Proteins in the soluble fraction of human MRC5 lung fibroblast conditioned medium (1 to 215 of 1722)

Human MRC5 fetal lung fibroblasts were serum-starved and their conditioned medium was concentrated. It was then separated by size-exclusion chromatography, and the late-eluting fractions were pooled as the soluble-factor fraction, which is depleted of extracellular vesicles. The study searched this fibroblast secretome for ligands able to promote alveolar epithelial progenitor activity.

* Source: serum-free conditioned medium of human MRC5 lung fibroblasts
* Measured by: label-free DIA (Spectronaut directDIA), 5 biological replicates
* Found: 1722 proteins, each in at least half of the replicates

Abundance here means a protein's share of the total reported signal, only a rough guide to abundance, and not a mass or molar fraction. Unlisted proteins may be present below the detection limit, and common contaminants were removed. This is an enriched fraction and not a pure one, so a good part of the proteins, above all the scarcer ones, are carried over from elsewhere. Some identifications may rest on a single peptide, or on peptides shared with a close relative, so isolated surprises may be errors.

Sulfhydryl oxidase 1 (QSOX1): 7.6%, known location: Golgi and secreted; Actin, cytoplasmic 2 (ACTG1): 7%, known location: cytoplasm and cytoskeleton; Decorin (DCN): 5.9%, known location: secreted and extracellular space; L-lactate dehydrogenase A chain (LDHA): 2.3%, known location: cytoplasm; Fibronectin (FN1): 1.9%, known location: secreted and extracellular space; Thrombospondin-1 (THBS1): 1.6%, known location: secreted and cell surface; Fructose-bisphosphate aldolase A (ALDOA): 1.2%, known location: cytoplasm and myofibril; Heat shock protein HSP 90-beta (HSP90AB1): 1.1%, known location: cytoplasm and melanosome; Procollagen-lysine,2-oxoglutarate 5-dioxygenase 1 (PLOD1): 1%, known location: rough endoplasmic reticulum membrane; 72 kDa type IV collagenase (MMP2): 0.98%, known location: secreted and extracellular space; Biglycan (BGN): 0.89%, known location: secreted and extracellular space; Complement C1r subcomponent (C1R): 0.83%, known location: secreted and cell surface; Metalloproteinase inhibitor 1 (TIMP1): 0.78%, known location: secreted; Collagen alpha-2(I) chain (COL1A2): 0.77%, known location: secreted and extracellular space; Plasminogen activator inhibitor 1 (SERPINE1): 0.72%, known location: secreted; 14-3-3 protein beta/alpha (YWHAB): 0.71%, known location: cytoplasm and melanosome; Transforming growth factor-beta-induced protein ig-h3 (TGFBI): 0.71%, known location: secreted and extracellular space; Clusterin (CLU): 0.7%, known location: secreted and cytoplasm; ATP synthase peripheral stalk subunit OSCP, mitochondrial (ATP5PO): 0.68%, known location: mitochondrion; Pyruvate kinase PKM (PKM): 0.66%, known location: cytoplasm and nucleus; EGF-containing fibulin-like extracellular matrix protein 1 (EFEMP1): 0.65%, known location: secreted and extracellular space; Cathepsin B (CTSB): 0.63%, known location: lysosome and melanosome; Complement C1s subcomponent (C1S): 0.59%, known location: secreted and cell surface; Pentraxin-related protein PTX3 (PTX3): 0.58%, known location: secreted; Annexin A5 (ANXA5): 0.53%; Fibulin-1 (FBLN1): 0.53%, known location: secreted and extracellular space; Complement C3 (C3): 0.47%, known location: secreted and cell surface; Collagen alpha-1(XII) chain (COL12A1): 0.45%, known location: secreted and extracellular space.
Calreticulin (CALR): 0.43%, known location: endoplasmic reticulum and cytoplasm; Alpha-actinin-1 (ACTN1): 0.43%, known location: cytoplasm and cytoskeleton; Heat shock protein HSP 90-alpha (HSP90AA1): 0.43%, known location: nucleus and cytoplasm; Filamin-A (FLNA): 0.43%, known location: cytoplasm and cell cortex; Procollagen C-endopeptidase enhancer 1 (PCOLCE): 0.42%, known location: secreted; Alpha-enolase (ENO1): 0.41%, known location: cytoplasm and cell membrane; Fructose-bisphosphate aldolase C (ALDOC): 0.37%; Tubulin alpha-1B chain (TUBA1B): 0.36%, known location: cytoplasm and cytoskeleton; Growth arrest-specific protein 6 (GAS6): 0.34%, known location: secreted; Follistatin (FST): 0.34%, known location: secreted and nucleus; Elongation factor 2 (EEF2): 0.33%, known location: cytoplasm and nucleus; Collagen alpha-2(VI) chain (COL6A2): 0.32%, known location: secreted and extracellular space; Phospholipid transfer protein (PLTP): 0.31%, known location: secreted and nucleus; Complement C1r subcomponent-like protein (C1RL): 0.3%, known location: secreted; Glyceraldehyde-3-phosphate dehydrogenase (GAPDH): 0.3%, known location: cytoplasm and cytosol; 14-3-3 protein epsilon (YWHAE): 0.3%, known location: nucleus and cytoplasm; Moesin (MSN): 0.29%, known location: cell membrane and cytoplasm; Signal transducing adapter molecule 1 (STAM): 0.29%, known location: cytoplasm and early endosome membrane; Collagen alpha-3(VI) chain (COL6A3): 0.28%, known location: secreted and extracellular space; Collagen alpha-1(VI) chain (COL6A1): 0.27%, known location: secreted and extracellular space; Calsyntenin-1 (CLSTN1): 0.27%, known location: postsynaptic cell membrane and endoplasmic reticulum; Alpha-actinin-4 (ACTN4): 0.27%, known location: nucleus and cytoplasm; Ribosome-binding protein 1 (RRBP1): 0.27%, known location: endoplasmic reticulum; Thrombospondin-2 (THBS2): 0.26%; Triosephosphate isomerase (TPI1): 0.26%, known location: cytoplasm; Collagen alpha-1(I) chain (COL1A1): 0.26%, known location: secreted and extracellular space; 116 kDa U5 small nuclear ribonucleoprotein component (EFTUD2): 0.25%, known location: nucleus; Glypican-1 (GPC1): 0.25%, known location: cell membrane and endosome.
L-lactate dehydrogenase B chain (LDHB): 0.24%, known location: cytoplasm and mitochondrion; Filamin-C (FLNC): 0.24%, known location: cytoplasm and membrane; Lysyl oxidase homolog 2 (LOXL2): 0.23%, known location: secreted and extracellular space; Microtubule-associated protein 1B (MAP1B): 0.22%, known location: cytoplasm and cytoskeleton; Alpha-1B-glycoprotein (A1BG): 0.21%, known location: secreted; T-complex protein 1 subunit epsilon (CCT5): 0.21%, known location: cytoplasm and cytoskeleton; Tubulin beta-4B chain (TUBB4B): 0.21%, known location: cytoplasm and cytoskeleton; Beta-enolase (ENO3): 0.21%, known location: cytoplasm; Proteasome subunit beta type-6 (PSMB6): 0.2%, known location: cytoplasm and nucleus; Zinc finger protein basonuclin-2 (BNC2): 0.2%, known location: nucleus; Tropomyosin alpha-4 chain (TPM4): 0.2%, known location: cytoplasm and cytoskeleton; Lumican (LUM): 0.2%, known location: secreted and extracellular space; Peroxidasin homolog (PXDN): 0.2%, known location: secreted and extracellular space; Gelsolin (GSN): 0.19%, known location: cytoplasm and cytoskeleton; EGF-containing fibulin-like extracellular matrix protein 2 (EFEMP2): 0.19%, known location: secreted and extracellular space; 14-3-3 protein zeta/delta (YWHAZ): 0.19%, known location: cytoplasm and melanosome; Vinculin (VCL): 0.19%, known location: cell membrane and cell junction; Pyruvate kinase PKLR (PKLR): 0.19%; Collagen alpha-2(IV) chain (COL4A2): 0.18%, known location: secreted and extracellular space; Endoplasmin (HSP90B1): 0.18%, known location: endoplasmic reticulum and sarcoplasmic reticulum lumen; 14-3-3 protein theta (YWHAQ): 0.17%, known location: cytoplasm; Tubulin alpha-1A chain (TUBA1A): 0.17%, known location: cytoplasm and cytoskeleton; Dickkopf-related protein 3 (DKK3): 0.17%, known location: secreted; Periostin (POSTN): 0.17%, known location: Golgi and secreted; Radixin (RDX): 0.17%, known location: cell membrane and cytoplasm; Latent-transforming growth factor beta-binding protein 2 (LTBP2): 0.16%, known location: secreted and extracellular space; Olfactomedin-like protein 3 (OLFML3): 0.16%, known location: secreted; Gremlin-1 (GREM1): 0.16%, known location: secreted.
Proteasome subunit alpha type-4 (PSMA4): 0.16%, known location: cytoplasm and nucleus; Plasma protease C1 inhibitor (SERPING1): 0.16%, known location: secreted; Polyubiquitin-B (UBB/UBC/RPS27A/…): 0.16%, known location: cytoplasm and nucleus; Leucine-rich repeat-containing protein 47 (LRRC47): 0.16%; Galectin-3-binding protein (LGALS3BP): 0.15%, known location: secreted and extracellular space; Myosin-14 (MYH14): 0.15%; SPARC (SPARC): 0.15%, known location: secreted and extracellular space; Collagen alpha-1(III) chain (COL3A1): 0.15%, known location: secreted and extracellular space; Immunoglobulin lambda-like polypeptide 5 (IGLL5): 0.15%, known location: secreted; Rho-associated protein kinase 1 (ROCK1): 0.15%, known location: cytoplasm and cytoskeleton; Exostosin-2 (EXT2): 0.15%, known location: Golgi and endoplasmic reticulum; C-type lectin domain family 11 member A (CLEC11A): 0.15%, known location: cytoplasm and secreted; Transketolase (TKT): 0.15%; POTE ankyrin domain family member J (POTEJ): 0.14%; Actin, aortic smooth muscle (ACTA2): 0.14%, known location: cytoplasm and cytoskeleton; Pigment epithelium-derived factor (SERPINF1): 0.14%, known location: secreted and melanosome; CCN family member 2 (CCN2): 0.14%, known location: secreted and extracellular space; Inactive serine protease PAMR1 (PAMR1): 0.14%, known location: secreted; Nidogen-1 (NID1): 0.13%, known location: secreted and extracellular space; Complement C4-A (C4A): 0.13%, known location: secreted and synapse; Serine/threonine-protein kinase 17A (STK17A): 0.13%, known location: nucleus; Latent-transforming growth factor beta-binding protein 1 (LTBP1): 0.13%, known location: secreted and extracellular space; Actin-related protein 3 (ACTR3): 0.13%, known location: cytoplasm and cytoskeleton; Tubulin beta chain (TUBB): 0.13%, known location: cytoplasm and cytoskeleton; Histone H2A type 2-C (H2AC20/H2AC18): 0.13%, known location: nucleus and chromosome; SEC23-interacting protein (SEC23IP): 0.12%, known location: cytoplasmic vesicle and copii-coated vesicle membrane; EMILIN-1 (EMILIN1): 0.12%, known location: secreted and extracellular space; Chromodomain-helicase-DNA-binding protein 4 (CHD4): 0.12%, known location: nucleus and cytoplasm.
Adipocyte plasma membrane-associated protein (APMAP): 0.12%, known location: membrane; Mitochondrial proton/calcium exchanger protein (LETM1): 0.12%, known location: mitochondrion; Proteasome subunit alpha type-5 (PSMA5): 0.12%, known location: cytoplasm and nucleus; WD repeat-containing protein 1 (WDR1): 0.12%, known location: cytoplasm and cytoskeleton; PAT complex subunit CCDC47 (CCDC47): 0.12%, known location: endoplasmic reticulum and rough endoplasmic reticulum membrane; Bromodomain-containing protein 9 (BRD9): 0.12%, known location: nucleus; Lupus La protein (SSB): 0.12%, known location: nucleus; Proteasome subunit alpha type-1 (PSMA1): 0.11%, known location: cytoplasm and nucleus; Protein S100-A6 (S100A6): 0.11%, known location: nucleus and cytoplasm; Phosphoglycerate kinase 1 (PGK1): 0.11%, known location: cytoplasm and cytosol; Multifunctional procollagen lysine hydroxylase and glycosyltransferase LH3 (PLOD3): 0.11%, known location: rough endoplasmic reticulum and endoplasmic reticulum; Adipocyte enhancer-binding protein 1 (AEBP1): 0.11%, known location: secreted and cytoplasm; CD109 antigen (CD109): 0.11%, known location: cell membrane; Fascin (FSCN1): 0.11%, known location: cytoplasm and cytosol; Heat shock cognate 71 kDa protein (HSPA8): 0.11%, known location: cytoplasm and melanosome; Actin-related protein 2/3 complex subunit 4 (ARPC4): 0.1%, known location: cytoplasm and cytoskeleton; Polyadenylate-binding protein 1 (PABPC1): 0.1%, known location: cytoplasm and stress granule; Proteasome subunit alpha type-3 (PSMA3): 0.1%, known location: cytoplasm and nucleus; Microfibril-associated glycoprotein 4 (MFAP4): 0.1%, known location: secreted and extracellular space; Serine protease HTRA1 (HTRA1): 0.1%, known location: cell membrane and secreted; Prelamin-A/C (LMNA): 0.099%, known location: nucleus and nucleoplasm; Angiopoietin-related protein 2 (ANGPTL2): 0.099%, known location: secreted; Branched-chain-amino-acid aminotransferase, cytosolic (BCAT1): 0.098%, known location: cytoplasm; 14-3-3 protein gamma (YWHAG): 0.098%, known location: cytoplasm and cytosol; Collagen triple helix repeat-containing protein 1 (CTHRC1): 0.098%, known location: secreted and extracellular space; Secreted frizzled-related protein 1 (SFRP1): 0.098%, known location: secreted; Thioredoxin reductase 1, cytoplasmic (TXNRD1): 0.097%, known location: cytoplasm and nucleus; Exostosin-1 (EXT1): 0.097%, known location: Golgi and endoplasmic reticulum.
Mannan-binding lectin serine protease 1 (MASP1): 0.095%, known location: secreted; Calumenin (CALU): 0.095%, known location: endoplasmic reticulum and Golgi; Proteasome subunit beta type-1 (PSMB1): 0.094%, known location: cytoplasm and nucleus; E3 ubiquitin-protein ligase UBR4 (UBR4): 0.094%, known location: cytoplasm and cytoskeleton; Vimentin (VIM): 0.094%, known location: cytoplasm and cytoskeleton; Nucleoside diphosphate kinase B (NME2): 0.094%, known location: cytoplasm and cell projection; Myosin-9 (MYH9): 0.093%, known location: cytoplasm and cytoskeleton; Collagen alpha-1(II) chain (COL2A1): 0.092%, known location: secreted and extracellular space; E3 ubiquitin-protein ligase DTX4 (DTX4): 0.092%, known location: cytoplasm; Amyloid-beta precursor protein (APP): 0.092%, known location: cell membrane and membrane; Transforming growth factor beta-1 proprotein (TGFB1): 0.091%, known location: secreted and extracellular space; Protein disulfide-isomerase A3 (PDIA3): 0.091%, known location: endoplasmic reticulum and melanosome; Proteasome subunit beta type-2 (PSMB2): 0.091%, known location: cytoplasm and nucleus; Protein disulfide-isomerase (P4HB): 0.09%, known location: endoplasmic reticulum and melanosome; Endosialin (CD248): 0.088%, known location: membrane; Neutral alpha-glucosidase AB (GANAB): 0.086%, known location: endoplasmic reticulum and Golgi; Leucine-rich repeat and coiled-coil domain-containing protein 1 (LRRCC1): 0.085%, known location: cytoplasm and cytoskeleton; Mitogen-activated protein kinase kinase kinase kinase 4 (MAP4K4/MINK1/TNIK): 0.083%, known location: cytoplasm; Nicotinamide N-methyltransferase (NNMT): 0.082%, known location: cytoplasm; A disintegrin and metalloproteinase with thrombospondin motifs 1 (ADAMTS1): 0.081%, known location: secreted and extracellular space; Filamin-B (FLNB): 0.081%, known location: cytoplasm and cell cortex; Beta-hexosaminidase subunit beta (HEXB): 0.081%, known location: lysosome and cytoplasmic vesicle; Insulin-like growth factor-binding protein 7 (IGFBP7): 0.08%, known location: secreted; Syndecan-4 (SDC4): 0.08%, known location: membrane and secreted; Proteasome subunit alpha type-2 (PSMA2): 0.079%, known location: cytoplasm and nucleus; Laminin subunit gamma-1 (LAMC1): 0.079%, known location: secreted and extracellular space; Serpin H1 (SERPINH1): 0.079%, known location: endoplasmic reticulum; Heat shock 70 kDa protein 1A (HSPA1A/HSPA1B): 0.079%, known location: cytoplasm and nucleus.
Endoplasmic reticulum chaperone BiP (HSPA5): 0.078%, known location: endoplasmic reticulum and melanosome; Neuronal pentraxin-1 (NPTX1): 0.078%, known location: secreted and cytoplasmic vesicle; Ubiquitin-like modifier-activating enzyme 1 (UBA1): 0.077%, known location: cytoplasm and mitochondrion; Polypeptide N-acetylgalactosaminyltransferase 5 (GALNT5): 0.076%, known location: Golgi; Elongation factor 1-alpha 1 (EEF1A1): 0.076%, known location: cytoplasm and nucleus; Cathepsin D (CTSD): 0.075%, known location: lysosome and melanosome; Flap endonuclease 1 (FEN1): 0.075%, known location: nucleus and nucleolus; Olfactomedin-like protein 2A (OLFML2A): 0.074%, known location: secreted; Proteasome subunit alpha type-7 (PSMA7): 0.072%, known location: cytoplasm and nucleus; Elongation factor 1-gamma (EEF1G): 0.072%; Spondin-2 (SPON2): 0.07%, known location: secreted and extracellular space; Actin-related protein 2/3 complex subunit 2 (ARPC2): 0.07%, known location: cytoplasm and cytoskeleton; Glucose-6-phosphate isomerase (GPI): 0.07%, known location: cytoplasm and secreted; Insulin-like growth factor-binding protein 3 (IGFBP3): 0.07%, known location: secreted and nucleus; Proteasome subunit beta type-5 (PSMB5): 0.069%, known location: cytoplasm and nucleus; Anthrax toxin receptor 1 (ANTXR1): 0.069%, known location: cell membrane and cell projection; Collagen alpha-1(V) chain (COL5A1): 0.069%, known location: secreted and extracellular space; Amine oxidase [copper-containing] 3 (AOC3): 0.069%, known location: cell membrane; Peroxiredoxin-4 (PRDX4): 0.068%, known location: cytoplasm and endoplasmic reticulum; Threonine--tRNA ligase 1, cytoplasmic (TARS1): 0.068%, known location: cytoplasm; AP-2 complex subunit beta (AP2B1): 0.068%, known location: cell membrane and membrane; Isocitrate dehydrogenase [NADP] cytoplasmic (IDH1): 0.067%, known location: cytoplasm and cytosol; Talin-1 (TLN1): 0.067%, known location: cell projection and ruffle membrane; Cleavage stimulation factor subunit 2 (CSTF2): 0.066%, known location: nucleus; Nucleolin (NCL): 0.066%, known location: nucleus and nucleolus; FERM and PDZ domain-containing protein 1 (FRMPD1): 0.066%, known location: cytoplasm and cytosol; Importin subunit beta-1 (KPNB1): 0.066%, known location: cytoplasm and nucleus; Glutathione S-transferase omega-1 (GSTO1): 0.066%, known location: cytoplasm and cytosol.
Phosphoglycerate mutase 1 (PGAM1): 0.065%; Protein FAM53C (FAM53C): 0.064%; Histone-binding protein RBBP7 (RBBP7): 0.064%, known location: nucleus; Glutathione S-transferase A5 (GSTA5): 0.063%, known location: cytoplasm; Beta-hexosaminidase subunit alpha (HEXA): 0.062%, known location: lysosome; Large ribosomal subunit protein eL28 (RPL28): 0.062%, known location: cytoplasm; Syndecan-1 (SDC1): 0.061%, known location: membrane and secreted; Heat shock 70 kDa protein 4 (HSPA4): 0.061%, known location: cytoplasm; Laminin subunit beta-1 (LAMB1): 0.06%, known location: secreted and extracellular space; Transitional endoplasmic reticulum ATPase (VCP): 0.06%, known location: cytoplasm and cytosol; Plectin (PLEC): 0.059%, known location: cytoplasm and cytoskeleton; Protein-tyrosine kinase 2-beta (PTK2B): 0.059%, known location: cytoplasm and perinuclear region; Small ribosomal subunit protein RACK1 (RACK1): 0.059%, known location: cell membrane and cytoplasm; Alanine--tRNA ligase, cytoplasmic (AARS1): 0.059%, known location: cytoplasm and nucleus; Agrin (AGRN): 0.058%, known location: secreted and extracellular space; Annexin A2 (ANXA2): 0.058%, known location: secreted and extracellular space; Lactadherin (MFGE8): 0.058%, known location: membrane and secreted; 60 kDa heat shock protein, mitochondrial (HSPD1): 0.057%, known location: mitochondrion; E3 ubiquitin-protein ligase HUWE1 (HUWE1): 0.057%, known location: cytoplasm and nucleus.

Fibroblast-secreted matrix and matricellular proteins are prominent, including decorin, fibronectin, thrombospondin-1, biglycan, TGFBI, fibulin-1, MMP2, TIMP1 and plasminogen activator inhibitor 1. Complement C1r, C1s and C3 also appear. Cytosolic enzymes and chaperones such as lactate dehydrogenase A, aldolase A, pyruvate kinase, enolase and HSP90 are present as well, which suggests that some intracellular material reaches the medium, for example from damaged cells.